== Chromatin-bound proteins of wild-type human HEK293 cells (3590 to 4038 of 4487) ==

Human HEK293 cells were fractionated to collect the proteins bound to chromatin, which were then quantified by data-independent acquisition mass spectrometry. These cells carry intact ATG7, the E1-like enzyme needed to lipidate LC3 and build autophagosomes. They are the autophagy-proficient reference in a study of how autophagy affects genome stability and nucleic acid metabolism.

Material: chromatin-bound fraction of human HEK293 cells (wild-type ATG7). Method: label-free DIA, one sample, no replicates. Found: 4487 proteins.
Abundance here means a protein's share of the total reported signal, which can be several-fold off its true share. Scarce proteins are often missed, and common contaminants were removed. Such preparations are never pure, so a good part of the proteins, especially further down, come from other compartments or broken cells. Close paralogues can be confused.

Zinc finger protein with KRAB and SCAN domains 2 (ZKSCAN2): 3.1 ppm; Homeobox protein SIX5 (SIX5): 3.1 ppm; FAST kinase domain-containing protein 3, mitochondrial (FASTKD3): 3.1 ppm; Desmin (DES): 3.1 ppm; Succinate dehydrogenase cytochrome b560 subunit, mitochondrial (SDHC): 3.1 ppm; CCR4-NOT transcription complex subunit 2 (CNOT2): 3 ppm; Ribosome-recycling factor, mitochondrial (MRRF): 3 ppm; Fibroblast growth factor 2 (FGF2): 3 ppm; Serine/threonine-protein phosphatase 2A regulatory subunit B'' subunit gamma (PPP2R3C): 3 ppm; Neural cell adhesion molecule 1 (NCAM1): 3 ppm; Zinc finger protein 1 homolog (ZFP1): 3 ppm; Solute carrier family 35 member E1 (SLC35E1): 3 ppm; RNA polymerase II elongation factor ELL2 (ELL2): 3 ppm; eIF5-mimic protein 2 (BZW1): 3 ppm; CDK5 and ABL1 enzyme substrate 1 (CABLES1): 3 ppm; High affinity cationic amino acid transporter 1 (SLC7A1): 3 ppm; CD166 antigen (ALCAM): 3 ppm; AF4/FMR2 family member 3 (AFF3): 3 ppm; Transcriptional-regulating factor 1 (TRERF1): 3 ppm; Retinoic acid receptor RXR-alpha (RXRA): 3 ppm; Mitochondrial amidoxime reducing component 2 (MTARC2): 3 ppm; Adenylyl cyclase-associated protein 1 (CAP1): 3 ppm; MIT domain-containing protein 1 (MITD1): 3 ppm; Protein phosphatase EYA4 (EYA4): 3 ppm.
Peroxisomal bifunctional enzyme (EHHADH): 3 ppm; Carbonic anhydrase 2 (CA2): 3 ppm; Zinc finger matrin-type protein 3 (ZMAT3): 3 ppm; Copper homeostasis protein cutC homolog (CUTC): 3 ppm; Receptor-type tyrosine-protein phosphatase S (PTPRS): 3 ppm; NEDD4-like E3 ubiquitin-protein ligase WWP1 (WWP1): 3 ppm; Glucosaminyl-phosphatidylinositol-acyltransferase PIGW (PIGW): 3 ppm; Protein NipSnap homolog 1 (NIPSNAP1): 3 ppm; Nuclear autoantigenic sperm protein (NASP): 2.9 ppm; [Pyruvate dehydrogenase (acetyl-transferring)] kinase isozyme 3, mitochondrial (PDK3): 2.9 ppm; Zinc finger protein 714 (ZNF714): 2.9 ppm; Zinc finger protein 431 (ZNF431): 2.9 ppm; C2 domain-containing protein 3 (C2CD3): 2.9 ppm; Dynactin subunit 4 (DCTN4): 2.9 ppm; Transmembrane emp24 domain-containing protein 4 (TMED4): 2.9 ppm; HIRA-interacting protein 3 (HIRIP3): 2.9 ppm; Cingulin-like protein 1 (CGNL1): 2.9 ppm; Ataxin-7-like protein 2 (ATXN7L2): 2.9 ppm; Rho guanine nucleotide exchange factor 26 (ARHGEF26): 2.9 ppm; Protein Mis18-beta (OIP5): 2.9 ppm; Cytoplasmic FMR1-interacting protein 1 (CYFIP1): 2.9 ppm; Endoplasmic reticulum protein SC65 (P3H4): 2.9 ppm; Programmed cell death protein 2 (PDCD2): 2.9 ppm; Ribonuclease H2 subunit A (RNASEH2A): 2.9 ppm.
E3 ubiquitin-protein ligase NEDD4-like (NEDD4L): 2.9 ppm; DNA-binding protein RFXANK (RFXANK): 2.9 ppm; Ubiquitin domain-containing protein 2 (UBTD2): 2.9 ppm; CCR4-NOT transcription complex subunit 6-like (CNOT6L): 2.9 ppm; Apoptosis-stimulating of p53 protein 1 (PPP1R13B): 2.9 ppm; Low molecular weight phosphotyrosine protein phosphatase (ACP1): 2.9 ppm; Equilibrative nucleoside transporter 1 (SLC29A1): 2.9 ppm; Collagen alpha-1(XIV) chain (COL14A1): 2.9 ppm; Histidine--tRNA ligase, mitochondrial (HARS2): 2.9 ppm; Syntaxin-5 (STX5): 2.9 ppm; Kinetochore protein Nuf2 (NUF2): 2.9 ppm; Serine/arginine-rich splicing factor 8 (SRSF8): 2.9 ppm; Homeobox protein OTX1 (OTX1): 2.8 ppm; Nitric oxide-associated protein 1 (NOA1): 2.8 ppm; Cytosolic 5'-nucleotidase 3A (NT5C3A): 2.8 ppm; Sodium bicarbonate cotransporter 3 (SLC4A7): 2.8 ppm; Phospholipase D1 (PLD1): 2.8 ppm; 2-oxoglutarate and iron-dependent oxygenase domain-containing protein 3 (OGFOD3): 2.8 ppm; Vesicle-associated membrane protein 7 (VAMP7): 2.8 ppm; Sideroflexin-2 (SFXN2): 2.8 ppm; CCR4-NOT transcription complex subunit 8 (CNOT8): 2.8 ppm; Protein phosphatase 1G (PPM1G): 2.8 ppm; Zinc finger protein 40 (HIVEP1): 2.8 ppm; Winged helix repair factor 1 (WHR1): 2.8 ppm.
Serine protease HTRA2, mitochondrial (HTRA2): 2.8 ppm; Suppressor of IKBKE 1 (SIKE1): 2.8 ppm; TNF receptor-associated factor 4 (TRAF4): 2.8 ppm; COUP transcription factor 1 (NR2F1): 2.8 ppm; Transmembrane emp24 domain-containing protein 2 (TMED2): 2.8 ppm; Eukaryotic translation initiation factor 4E transporter (EIF4ENIF1): 2.8 ppm; PDZ domain-containing protein 11 (PDZD11): 2.8 ppm; Cytoplasmic dynein 1 light intermediate chain 2 (DYNC1LI2): 2.8 ppm; Glycogen [starch] synthase, muscle (GYS1): 2.8 ppm; Transcription termination factor 3, mitochondrial (MTERF3): 2.8 ppm; Ataxin-1 (ATXN1): 2.8 ppm; Serine/threonine-protein kinase tousled-like 1 (TLK1): 2.8 ppm; Pecanex-like protein 3 (PCNX3): 2.8 ppm; Beta-centractin (ACTR1B): 2.8 ppm; High affinity cGMP-specific 3',5'-cyclic phosphodiesterase 9A (PDE9A): 2.8 ppm; Polycomb complex protein BMI-1 (BMI1): 2.7 ppm; Ankyrin-1 (ANK1): 2.7 ppm; Histone-lysine N-methyltransferase PRDM16 (PRDM16): 2.7 ppm; Serine/threonine-protein phosphatase 5 (PPP5C): 2.7 ppm; LIM/homeobox protein Lhx2 (LHX2): 2.7 ppm; DNA mismatch repair protein Mlh1 (MLH1): 2.7 ppm; Annexin A5 (ANXA5): 2.7 ppm; Volume-regulated anion channel subunit LRRC8D (LRRC8D): 2.7 ppm; Translin-associated protein X (TSNAX): 2.7 ppm.
Activating signal cointegrator 1 complex subunit 1 (ASCC1): 2.7 ppm; Histone-lysine N-methyltransferase EZH1 (EZH1): 2.7 ppm; Tetratricopeptide repeat protein 19, mitochondrial (TTC19): 2.7 ppm; Transcription factor COE2 (EBF2): 2.6 ppm; DBF4-type zinc finger-containing protein 2 (ZDBF2): 2.6 ppm; Neogenin (NEO1): 2.6 ppm; Homeobox protein HMX3 (HMX3): 2.6 ppm; Ephrin type-A receptor 5 (EPHA5): 2.6 ppm; Fidgetin-like protein 1 (FIGNL1): 2.6 ppm; Protein kinase C alpha type (PRKCA): 2.6 ppm; Max-binding protein MNT (MNT): 2.6 ppm; Protein mono-ADP-ribosyltransferase PARP16 (PARP16): 2.6 ppm; Mitochondrial thiamine pyrophosphate carrier (SLC25A19): 2.6 ppm; Myocyte-specific enhancer factor 2A (MEF2A): 2.6 ppm; Calpain-1 catalytic subunit (CAPN1): 2.6 ppm; Homeobox protein TGIF2 (TGIF2): 2.6 ppm; CDKN2AIP N-terminal-like protein (CDKN2AIPNL): 2.6 ppm; Large ribosomal subunit protein mL55 (MRPL55): 2.6 ppm; Roquin-1 (RC3H1): 2.6 ppm; Stathmin (STMN1): 2.6 ppm; Golgi SNAP receptor complex member 1 (GOSR1): 2.6 ppm; Zinc finger protein 618 (ZNF618): 2.6 ppm; Centriole, cilia and spindle-associated protein (CCSAP): 2.6 ppm; NADH dehydrogenase [ubiquinone] 1 alpha subcomplex assembly factor 2 (NDUFAF2): 2.6 ppm.
Beta-1,4-galactosyltransferase 7 (B4GALT7): 2.5 ppm; FAST kinase domain-containing protein 4 (TBRG4): 2.5 ppm; Fanconi anemia group E protein (FANCE): 2.5 ppm; Cerebellar degeneration-related protein 2 (CDR2): 2.5 ppm; MOB-like protein phocein (MOB4): 2.5 ppm; Lysophosphatidylserine lipase ABHD12 (ABHD12): 2.5 ppm; Ribonuclease H2 subunit C (RNASEH2C): 2.5 ppm; Glomulin (GLMN): 2.5 ppm; Large ribosomal subunit protein uL14m (MRPL14): 2.5 ppm; Exocyst complex component 7 (EXOC7): 2.5 ppm; Zinc finger and BTB domain-containing protein 41 (ZBTB41): 2.5 ppm; Dynactin subunit 2 (DCTN2): 2.5 ppm; Chondroitin sulfate synthase 2 (CHPF): 2.5 ppm; Alpha-mannosidase 2 (MAN2A1): 2.5 ppm; Calcium-binding protein 39 (CAB39): 2.5 ppm; EF-hand calcium-binding domain-containing protein 7 (EFCAB7): 2.5 ppm; Growth hormone-regulated TBC protein 1 (GRTP1): 2.5 ppm; V-type proton ATPase subunit D (ATP6V1D): 2.5 ppm; RNA-binding protein with multiple splicing (RBPMS): 2.5 ppm; Zinc finger MYM-type protein 6 (ZMYM6): 2.5 ppm; Tubby protein homolog (TUB): 2.5 ppm; Sister chromatid cohesion protein DCC1 (DSCC1): 2.5 ppm; Retroelement silencing factor 1 (RESF1): 2.5 ppm; UV excision repair protein RAD23 homolog A (RAD23A): 2.5 ppm.
Flap endonuclease GEN homolog 1 (GEN1): 2.5 ppm; Lysosomal protective protein (CTSA): 2.5 ppm; Polyadenylate-binding protein-interacting protein 1 (PAIP1): 2.5 ppm; Cytoplasmic dynein 1 light intermediate chain 1 (DYNC1LI1): 2.5 ppm; Anoctamin-10 (ANO10): 2.5 ppm; RNA N(6)-adenosine-methyltransferase METTL16 (METTL16): 2.5 ppm; Vang-like protein 2 (VANGL2): 2.5 ppm; Protein unc-93 homolog B1 (UNC93B1): 2.5 ppm; Rotatin (RTTN): 2.5 ppm; Erythroid differentiation-related factor 1 (EDRF1): 2.4 ppm; Derlin-1 (DERL1): 2.4 ppm; GTP-binding protein Di-Ras1 (DIRAS1): 2.4 ppm; Eukaryotic translation initiation factor 1 (EIF1): 2.4 ppm; Cytoplasmic FMR1-interacting protein 2 (CYFIP2): 2.4 ppm; Tubulin--tyrosine ligase-like protein 12 (TTLL12): 2.4 ppm; Ribonuclease P protein subunit p25 (RPP25): 2.4 ppm; Zinc finger protein 234 (ZNF234): 2.4 ppm; Zinc finger protein 806 (ZNF806): 2.4 ppm; Zinc finger protein 285 (ZNF285): 2.4 ppm; Transcription factor AP-2 gamma (TFAP2C): 2.4 ppm; Zinc finger protein 787 (ZNF787): 2.4 ppm; Motile sperm domain-containing protein 1 (MOSPD1): 2.4 ppm; G1/S-specific cyclin-E2 (CCNE2): 2.4 ppm; Deoxyribonuclease-1-like 1 (DNASE1L1): 2.4 ppm.
Tudor domain-containing protein 3 (TDRD3): 2.4 ppm; COX assembly mitochondrial protein 2 homolog (CMC2): 2.4 ppm; Ras-related protein R-Ras (RRAS): 2.4 ppm; ALX homeobox protein 1 (ALX1): 2.4 ppm; Protein mono-ADP-ribosyltransferase PARP9 (PARP9): 2.4 ppm; Retinol dehydrogenase 14 (RDH14): 2.4 ppm; Hsp90 co-chaperone Cdc37 (CDC37): 2.4 ppm; Sesquipedalian-1 (PHETA1): 2.4 ppm; NCK-interacting protein with SH3 domain (NCKIPSD): 2.4 ppm; Coatomer subunit gamma-1 (COPG1): 2.4 ppm; SLIT and NTRK-like protein 5 (SLITRK5): 2.4 ppm; HCLS1-associated protein X-1 (HAX1): 2.4 ppm; Syntaxin-binding protein 2 (STXBP2): 2.4 ppm; Endonuclease domain-containing 1 protein (ENDOD1): 2.4 ppm; Activator of 90 kDa heat shock protein ATPase homolog 1 (AHSA1): 2.4 ppm; Ras-related protein Rab-23 (RAB23): 2.4 ppm; Protein AAR2 homolog (AAR2): 2.3 ppm; Lysosome membrane protein 2 (SCARB2): 2.3 ppm; Mitochondrial glutamate carrier 1 (SLC25A22): 2.3 ppm; Mitochondrial fission regulator 1-like (MTFR1L): 2.3 ppm; DNA-directed RNA polymerase III subunit RPC9 (CRCP): 2.3 ppm; Vacuolar ATPase assembly integral membrane protein VMA21 (VMA21): 2.3 ppm; Aspartate aminotransferase, mitochondrial (GOT2): 2.3 ppm; Synaptosomal-associated protein 29 (SNAP29): 2.3 ppm.
Single-stranded DNA-binding protein 2 (SSBP2): 2.3 ppm; Single-stranded DNA-binding protein 3 (SSBP3): 2.3 ppm; Transcription regulator protein BACH2 (BACH2): 2.3 ppm; Proton-coupled zinc antiporter SLC30A1 (SLC30A1): 2.3 ppm; Reduced folate transporter (SLC19A1): 2.3 ppm; NADH dehydrogenase [ubiquinone] 1 subunit C2, isoform 2 (NDUFC2-KCTD14): 2.3 ppm; NADH dehydrogenase [ubiquinone] 1 subunit C2 (NDUFC2): 2.3 ppm; Excitatory amino acid transporter 1 (SLC1A3): 2.3 ppm; Peptide deformylase, mitochondrial (PDF): 2.3 ppm; 3'-5' RNA nuclease TATDN2 (TATDN2): 2.3 ppm; Homeobox protein SIX1 (SIX1): 2.3 ppm; Thioredoxin domain-containing protein 15 (TXNDC15): 2.3 ppm; Protein O-glucosyltransferase 1 (POGLUT1): 2.3 ppm; Cation-dependent mannose-6-phosphate receptor (M6PR): 2.3 ppm; Chondroitin sulfate synthase 1 (CHSY1): 2.3 ppm; Interferon regulatory factor 2 (IRF2): 2.2 ppm; COP9 signalosome complex subunit 7b (COPS7B): 2.2 ppm; Transmembrane protein 161A (TMEM161A): 2.2 ppm; Guanine nucleotide-binding protein subunit beta-4 (GNB4): 2.2 ppm; Vesicle-associated membrane protein 3 (VAMP3): 2.2 ppm; Transcription factor JunB (JUNB): 2.2 ppm; DnaJ homolog subfamily C member 1 (DNAJC1): 2.2 ppm; Myogenesis-regulating glycosidase (MYORG): 2.2 ppm; Vesicle transport through interaction with t-SNAREs homolog 1B (VTI1B): 2.2 ppm.
Ceramide synthase 6 (CERS6): 2.2 ppm; Xyloside xylosyltransferase 1 (XXYLT1): 2.2 ppm; ATP-dependent Clp protease proteolytic subunit, mitochondrial (CLPP): 2.2 ppm; Rho GTPase-activating protein 23 (ARHGAP23): 2.2 ppm; Mediator of RNA polymerase II transcription subunit 7 (MED7): 2.2 ppm; S-phase kinase-associated protein 2 (SKP2): 2.2 ppm; Tubulin beta-8 chain (TUBB8): 2.2 ppm; Receptor-type tyrosine-protein phosphatase kappa (PTPRK): 2.2 ppm; SNARE-associated protein Snapin (SNAPIN): 2.2 ppm; Zinc finger protein 780A (ZNF780A): 2.2 ppm; Plastin-1 (PLS1): 2.1 ppm; Melanoma-associated antigen D1 (MAGED1): 2.1 ppm; Zinc finger protein 16 (ZNF16): 2.1 ppm; Single-strand DNA endonuclease ASTE1 (ASTE1): 2.1 ppm; Dehydrogenase/reductase SDR family member 2, mitochondrial (DHRS2): 2.1 ppm; Carnitine O-palmitoyltransferase 1, liver isoform (CPT1A): 2.1 ppm; Neugrin (NGRN): 2.1 ppm; KN motif and ankyrin repeat domain-containing protein 1 (KANK1): 2.1 ppm; Tumor susceptibility gene 101 protein (TSG101): 2.1 ppm; UPF0547 protein C16orf87 (C16orf87): 2.1 ppm; Syntaxin-4 (STX4): 2.1 ppm; Uncharacterized protein C2orf42 (C2orf42): 2.1 ppm; Cdc42 effector protein 1 (CDC42EP1): 2.1 ppm; Phosphatidylinositol 5-phosphate 4-kinase type-2 alpha (PIP4K2A): 2.1 ppm.
Phosphatidylinositol 4,5-bisphosphate 3-kinase catalytic subunit alpha isoform (PIK3CA): 2.1 ppm; Polypeptide N-acetylgalactosaminyltransferase 1 (GALNT1): 2.1 ppm; Coiled-coil alpha-helical rod protein 1 (CCHCR1): 2.1 ppm; Asparagine synthetase [glutamine-hydrolyzing] (ASNS): 2.1 ppm; Zinc finger protein basonuclin-2 (BNC2): 2.1 ppm; CREB-binding protein (CREBBP): 2.1 ppm; Ras-related GTP-binding protein C (RRAGC): 2.1 ppm; E3 ubiquitin-protein transferase RMND5A (RMND5A): 2.1 ppm; Glycogen synthase kinase-3 beta (GSK3B): 2.1 ppm; Coiled-coil domain-containing protein 97 (CCDC97): 2.1 ppm; Sickle tail protein homolog (KIAA1217): 2.1 ppm; Protein SGT1 homolog (SUGT1): 2.1 ppm; Large ribosomal subunit protein mL65 (MRPS30): 2.1 ppm; E3 ubiquitin-protein ligase RNF6 (RNF6): 2 ppm; Ribosome quality control complex subunit TCF25 (TCF25): 2 ppm; Proton-coupled zinc antiporter SLC30A9, mitochondrial (SLC30A9): 2 ppm; Microcephalin (MCPH1): 2 ppm; Amyloid beta precursor like protein 2 (APLP2): 2 ppm; Endothelial protein C receptor (PROCR): 2 ppm; Transient receptor potential cation channel subfamily M member 7 (TRPM7): 2 ppm; Zinc finger protein PLAGL2 (PLAGL2): 2 ppm; Nuclear apoptosis-inducing factor 1 (NAIF1): 2 ppm; Teashirt homolog 3 (TSHZ3): 2 ppm; Serine/threonine-protein phosphatase 4 regulatory subunit 3A (PPP4R3A): 2 ppm.
DNA replication complex GINS protein PSF1 (GINS1): 2 ppm; DnaJ homolog subfamily C member 16 (DNAJC16): 2 ppm; Transcription factor Dp-2 (TFDP2): 2 ppm; DNA repair protein RAD51 homolog 3 (RAD51C): 2 ppm; Mitochondrial calcium uniporter regulator 1 (MCUR1): 2 ppm; Pleckstrin homology domain-containing family O member 1 (PLEKHO1): 2 ppm; Vitamin K epoxide reductase complex subunit 1-like protein 1 (VKORC1L1): 2 ppm; Ankyrin repeat domain-containing protein 12 (ANKRD12): 2 ppm; Phosphatidylserine synthase 2 (PTDSS2): 2 ppm; HLA class I histocompatibility antigen, alpha chain G (HLA-G): 2 ppm; Complex I assembly factor TMEM126B, mitochondrial (TMEM126B): 2 ppm; Plasminogen receptor (KT) (PLGRKT): 2 ppm; WASH complex subunit 5 (WASHC5): 2 ppm; Centrosomal protein of 78 kDa (CEP78): 2 ppm; Serine/threonine-protein phosphatase 6 catalytic subunit (PPP6C): 2 ppm; 3-hydroxy-3-methylglutaryl-coenzyme A reductase (HMGCR): 2 ppm; Beta-1,4-glucuronyltransferase 1 (B4GAT1): 2 ppm; Uncharacterized protein C3orf38 (C3orf38): 2 ppm; 14-3-3 protein eta (YWHAH): 1.9 ppm; DNA ligase 1 (LIG1): 1.9 ppm; Centromere/kinetochore protein zw10 homolog (ZW10): 1.9 ppm; Thymidylate synthase (TYMS): 1.9 ppm; Homeobox protein DLX-1 (DLX1): 1.9 ppm; Neuronal cell adhesion molecule (NRCAM): 1.9 ppm.
[F-actin]-monooxygenase MICAL3 (MICAL3): 1.9 ppm; Receptor-type tyrosine-protein phosphatase U (PTPRU): 1.9 ppm; Large ribosomal subunit protein bL33m (MRPL33): 1.9 ppm; Solute carrier family 12 member 9 (SLC12A9): 1.9 ppm; Nectin-2 (NECTIN2): 1.9 ppm; 5'-nucleotidase domain-containing protein 2 (NT5DC2): 1.9 ppm; Juxtaposed with another zinc finger protein 1 (JAZF1): 1.9 ppm; Glutathione S-transferase LANCL1 (LANCL1): 1.9 ppm; Nucleoside diphosphate kinase homolog 7 (NME7): 1.9 ppm; Centrosomal protein of 85 kDa-like (CEP85L): 1.9 ppm; Dedicator of cytokinesis protein 8 (DOCK8): 1.9 ppm; Electron transfer flavoprotein subunit alpha, mitochondrial (ETFA): 1.9 ppm; DnaJ homolog subfamily C member 3 (DNAJC3): 1.9 ppm; CDP-diacylglycerol--inositol 3-phosphatidyltransferase (CDIPT): 1.9 ppm; Myb-related transcription factor, partner of profilin (MYPOP): 1.9 ppm; Disco-interacting protein 2 homolog A (DIP2A): 1.9 ppm; Serine/threonine-protein kinase PAK 4 (PAK4): 1.9 ppm; Synaptosomal-associated protein 47 (SNAP47): 1.9 ppm; N-alpha-acetyltransferase 50 (NAA50): 1.8 ppm; Protein phosphatase Slingshot homolog 2 (SSH2): 1.8 ppm; Forkhead box protein P4 (FOXP4): 1.8 ppm; E3 ubiquitin-protein ligase TRIM13 (TRIM13): 1.8 ppm; Ufm1-specific protease 2 (UFSP2): 1.8 ppm; Histone-lysine N-methyltransferase SETMAR (SETMAR): 1.8 ppm.
BRD4-interacting chromatin-remodeling complex-associated protein-like (BICRAL): 1.8 ppm; Centrosomal protein CCDC61 (CCDC61): 1.8 ppm; Serine/threonine-protein kinase mTOR (MTOR): 1.8 ppm; Ubiquitin carboxyl-terminal hydrolase 46 (USP46): 1.8 ppm; Homeobox protein Hox-C11 (HOXC11): 1.8 ppm; Phosphoglycerate mutase 1 (PGAM1): 1.8 ppm; Ecto-NOX disulfide-thiol exchanger 2 (ENOX2): 1.8 ppm; Centrosomal protein of 83 kDa (CEP83): 1.8 ppm; Mitochondrial import inner membrane translocase subunit Tim17-A (TIMM17A): 1.8 ppm; Proteasome subunit beta type-3 (PSMB3): 1.8 ppm; Putative lipid scramblase CLPTM1 (CLPTM1): 1.8 ppm; N-alpha-acetyltransferase 15, NatA auxiliary subunit (NAA15): 1.8 ppm; Mitotic-spindle organizing protein 2B (MZT2B): 1.8 ppm; BTB/POZ domain-containing protein 1 (BTBD1): 1.8 ppm; Protein DGCR6L (DGCR6L): 1.8 ppm; RB1-inducible coiled-coil protein 1 (RB1CC1): 1.8 ppm; DNA-binding protein RFX7 (RFX7): 1.8 ppm; Zinc finger protein 574 (ZNF574): 1.8 ppm; Zinc finger protein 282 (ZNF282): 1.8 ppm; Ras-related protein Rab-6B (RAB6B): 1.8 ppm; Fanconi anemia group F protein (FANCF): 1.8 ppm; Neutral amino acid transporter A (SLC1A4): 1.7 ppm; Zinc finger and BTB domain-containing protein 4 (ZBTB4): 1.7 ppm; Protein transport protein Sec61 subunit alpha isoform 2 (SEC61A2): 1.7 ppm.
RING finger protein 214 (RNF214): 1.7 ppm; Beta-1-syntrophin (SNTB1): 1.7 ppm; Roquin-2 (RC3H2): 1.7 ppm; RISC-loading complex subunit TARBP2 (TARBP2): 1.7 ppm; Zinc finger protein 84 (ZNF84): 1.7 ppm; Nuclear factor interleukin-3-regulated protein (NFIL3): 1.7 ppm; Zinc finger protein 521 (ZNF521): 1.7 ppm; Surfeit locus protein 2 (SURF2): 1.7 ppm; Ribonucleoprotein PTB-binding 2 (RAVER2): 1.7 ppm; Transcription regulator protein BACH1 (BACH1): 1.7 ppm; Catechol O-methyltransferase domain-containing protein 1 (COMTD1): 1.7 ppm; Centrosomal protein of 41 kDa (CEP41): 1.7 ppm; ADP-ribosylation factor-like protein 1 (ARL1): 1.7 ppm; Ras-related protein Rap-2a (RAP2A): 1.7 ppm; HEAT repeat-containing protein 3 (HEATR3): 1.7 ppm; Deubiquitinase OTUD6B (OTUD6B): 1.7 ppm; Serine--tRNA ligase, cytoplasmic (SARS1): 1.7 ppm; Abl interactor 1 (ABI1): 1.7 ppm; Clustered mitochondria protein homolog (CLUH): 1.7 ppm; YY1-associated factor 2 (YAF2): 1.7 ppm; C1GALT1-specific chaperone 1 (C1GALT1C1): 1.7 ppm; Heat shock 70 kDa protein 1-like (HSPA1L): 1.7 ppm; BET1-like protein (BET1L): 1.7 ppm; Programmed cell death protein 10 (PDCD10): 1.7 ppm.
TNF receptor-associated factor 2 (TRAF2): 1.7 ppm; Pigment epithelium-derived factor (SERPINF1): 1.7 ppm; Transcriptional enhancer factor TEF-5 (TEAD3): 1.7 ppm; Regulator of microtubule dynamics protein 2 (RMDN2): 1.7 ppm; Zinc finger protein 35 (ZNF35): 1.6 ppm; RNA 3'-terminal phosphate cyclase (RTCA): 1.6 ppm; WASH complex subunit 4 (WASHC4): 1.6 ppm; Rho GTPase-activating protein 19 (ARHGAP19): 1.6 ppm; Poly [ADP-ribose] polymerase tankyrase-1 (TNKS): 1.6 ppm; 1-acyl-sn-glycerol-3-phosphate acyltransferase epsilon (AGPAT5): 1.6 ppm; AP-1 complex subunit mu-1 (AP1M1): 1.6 ppm; Dolichol kinase (DOLK): 1.6 ppm; Zinc finger protein 513 (ZNF513): 1.6 ppm; Beta-enolase (ENO3): 1.6 ppm; Phosphatidylethanolamine-binding protein 1 (PEBP1): 1.6 ppm; Actin-histidine N-methyltransferase (SETD3): 1.6 ppm; DDB1- and CUL4-associated factor 4 (DCAF4): 1.6 ppm; Uncharacterized protein C14orf93 (C14orf93): 1.6 ppm; FGFR1 oncogene partner 2 (FGFR1OP2): 1.6 ppm; Sorting nexin-27 (SNX27): 1.6 ppm; Sulfate transporter (SLC26A2): 1.6 ppm; Testin (TES): 1.6 ppm; Histone-lysine N-methyltransferase SETD1B (SETD1B): 1.6 ppm; E3 ubiquitin-protein ligase RNF220 (RNF220): 1.6 ppm.
Oxysterol-binding protein 1 (OSBP): 1.6 ppm; NAD-dependent protein deacetylase sirtuin-7 (SIRT7): 1.6 ppm; RAD51-associated protein 1 (RAD51AP1): 1.6 ppm; Zinc finger CCHC domain-containing protein 12 (ZCCHC12): 1.6 ppm; Mitochondrial import inner membrane translocase subunit Tim10 B (TIMM10B): 1.6 ppm; E3 ubiquitin-protein ligase ARIH1 (ARIH1): 1.6 ppm; Serine/threonine-protein phosphatase 6 regulatory ankyrin repeat subunit C (ANKRD52): 1.6 ppm; Phosphatidylinositol-3-phosphatase SAC1 (SACM1L): 1.6 ppm; Lysosomal acid glucosylceramidase (GBA1): 1.5 ppm; Mitochondrial ornithine transporter 1 (SLC25A15): 1.5 ppm; Integrin alpha-1 (ITGA1): 1.5 ppm; Density-regulated protein (DENR): 1.5 ppm; rRNA N(6)-adenosine-methyltransferase ZCCHC4 (ZCCHC4): 1.5 ppm; Cullin-9 (CUL9): 1.5 ppm; Coiled-coil domain-containing protein 50 (CCDC50): 1.5 ppm; Zinc finger protein 202 (ZNF202): 1.5 ppm; Transmembrane protein 177 (TMEM177): 1.5 ppm; Translation initiation factor eIF2 assembly protein (CDC123): 1.5 ppm; Poly(A) RNA polymerase GLD2 (TENT2): 1.5 ppm; Stalled ribosome sensor GCN1 (GCN1): 1.5 ppm; Superkiller complex protein 2 (SKIC2): 1.5 ppm; CDK2-associated and cullin domain-containing protein 1 (CACUL1): 1.5 ppm; Hairy/enhancer-of-split related with YRPW motif protein 2 (HEY2): 1.5 ppm; Hairy/enhancer-of-split related with YRPW motif protein 1 (HEY1): 1.5 ppm.
F-box/WD repeat-containing protein 8 (FBXW8): 1.5 ppm; SLIT-ROBO Rho GTPase-activating protein 2B (SRGAP2B): 1.5 ppm; SLIT-ROBO Rho GTPase-activating protein 2 (SRGAP2): 1.5 ppm; SLIT-ROBO Rho GTPase-activating protein 2C (SRGAP2C): 1.5 ppm; Disks large-associated protein 1 (DLGAP1): 1.5 ppm; Protocadherin-19 (PCDH19): 1.5 ppm; DNA replication factor Cdt1 (CDT1): 1.5 ppm; Poly [ADP-ribose] polymerase tankyrase-2 (TNKS2): 1.5 ppm; Runt-related transcription factor 2 (RUNX2): 1.5 ppm; Tyrosine--tRNA ligase, mitochondrial (YARS2): 1.5 ppm; Golgi membrane protein 1 (GOLM1): 1.5 ppm; snRNA-activating protein complex subunit 1 (SNAPC1): 1.5 ppm; Dynein axonemal assembly factor 10 (DNAAF10): 1.5 ppm; RING finger protein unkempt homolog (UNK): 1.5 ppm; LON peptidase N-terminal domain and RING finger protein 3 (LONRF3): 1.5 ppm; Clusterin (CLU): 1.5 ppm; Protein odr-4 homolog (ODR4): 1.5 ppm; General transcription factor IIE subunit 1 (GTF2E1): 1.5 ppm; E3 ubiquitin-protein ligase Midline-1 (MID1): 1.5 ppm; Lysine-specific demethylase 4B (KDM4B): 1.5 ppm; Centrosomal protein of 164 kDa (CEP164): 1.5 ppm; Serpin H1 (SERPINH1): 1.5 ppm; Metal transporter CNNM2 (CNNM2): 1.5 ppm; F-box/LRR-repeat protein 19 (FBXL19): 1.5 ppm.
Septin-6 (SEPTIN6): 1.5 ppm; ATP-dependent DNA helicase Q4 (RECQL4): 1.4 ppm; Mitochondrial fission factor (MFF): 1.4 ppm; CaM kinase-like vesicle-associated protein (CAMKV): 1.4 ppm; Tubulin epsilon and delta complex protein 1 (TEDC1): 1.4 ppm; Band 4.1-like protein 1 (EPB41L1): 1.4 ppm; NADH dehydrogenase [ubiquinone] 1 alpha subcomplex subunit 6 (NDUFA6): 1.4 ppm; Mitotic checkpoint serine/threonine-protein kinase BUB1 beta (BUB1B): 1.4 ppm; Protein transport protein Sec23A (SEC23A): 1.4 ppm; Mediator of RNA polymerase II transcription subunit 11 (MED11): 1.4 ppm; Serine/threonine-protein kinase LMTK2 (LMTK2): 1.4 ppm; NADH-ubiquinone oxidoreductase chain 4 (MT-ND4): 1.4 ppm; Nectin-3 (NECTIN3): 1.4 ppm; Ubiquitin carboxyl-terminal hydrolase 14 (USP14): 1.4 ppm; Glucosidase 2 subunit beta (PRKCSH): 1.4 ppm; Junctional adhesion molecule A (F11R): 1.4 ppm; Homeobox protein Nkx-2.1 (NKX2-1): 1.4 ppm.